LCAT1 – Lecithin-cholesterol acyltransferase-like 1 in Arabidopsis thaliana [Q9FZI8]

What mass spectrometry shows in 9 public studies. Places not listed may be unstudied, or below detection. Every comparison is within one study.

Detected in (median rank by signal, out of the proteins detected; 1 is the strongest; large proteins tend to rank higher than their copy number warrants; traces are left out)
• shoot | rank 2400 of 6000 (3 studies, 1900 to 2500)
• seedling | rank 2800 of 5400 (3 studies, 2700 to 3400)
• whole plant | rank 3400 of 7500 (2 studies, 3000 to 3700)
• leaf | rank 2500 of 3700 (1 study)

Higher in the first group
• snap33-1 mutant vs wild type — 12-day-old Arabidopsis thaliana seedlings — 3.3x (n=3)

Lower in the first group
• 150 mM NaCl for 2 days vs untreated, in Col-0 — seedlings of Arabidopsis thaliana Col-0 — 3.5x (n=3)